== Compounds identified in mouse cecal content from unstimulated ChAT-Cre and TH-Cre mice ==

Cecal contents were collected from ChAT-Cre and TH-Cre mice, lines that express Cre recombinase in cholinergic and catecholaminergic neurons, in a study of how chemogenetic (DREADD) stimulation of gut-innervating neurons affects gut metabolites. These are control animals that received no stimulation, sampled 10 days after injection. Small molecules were identified by reversed-phase LC-MS/MS in positive mode and matched to spectral libraries.

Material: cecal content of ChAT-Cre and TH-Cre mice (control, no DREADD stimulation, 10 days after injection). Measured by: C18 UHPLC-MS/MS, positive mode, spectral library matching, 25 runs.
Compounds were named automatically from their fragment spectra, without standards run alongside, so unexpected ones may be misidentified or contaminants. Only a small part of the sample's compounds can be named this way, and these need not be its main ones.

{"Molecule": "12-Ketolithocholic acid", "Runs found in": "25/25"}
{"Molecule": "Tyrosine", "Runs found in": "22/25"}
{"Molecule": "Phenylalanine", "Runs found in": "10/25"}
{"Molecule": "Tryptophan", "Runs found in": "8/25"}
{"Molecule": "Riboflavin", "Runs found in": "7/25"}
{"Molecule": "Glutamic acid", "Runs found in": "3/25"}

12-Ketolithocholic acid, a secondary bile acid produced by gut bacteria from host bile acids, was matched in every sample. The aromatic amino acids tyrosine, phenylalanine and tryptophan were also matched.